**Protein-serine O-palmitoleoyltransferase porcupine (Porcn), Rattus norvegicus**

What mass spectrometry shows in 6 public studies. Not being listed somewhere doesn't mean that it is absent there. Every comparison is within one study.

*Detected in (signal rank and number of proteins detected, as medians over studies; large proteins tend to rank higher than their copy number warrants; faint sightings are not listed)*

bone marrow mesenchymal stromal cells [no. 3300 of 7300 (1 study)]
hippocampus [no. 3500 of 8000 (3 studies, 3100 to 4200)]
frontal cortex [no. 4300 of 6700 (1 study)]
INS-1E cells [no. 5700 of 10000 (1 study)]

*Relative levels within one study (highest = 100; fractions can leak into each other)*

fractions of INS-1E cells: membranes 100, nucleus 47, whole 34

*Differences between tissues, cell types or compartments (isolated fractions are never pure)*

Rattus norvegicus INS-1E cells | membrane fraction vs total lysate | 2.5x higher (n=3)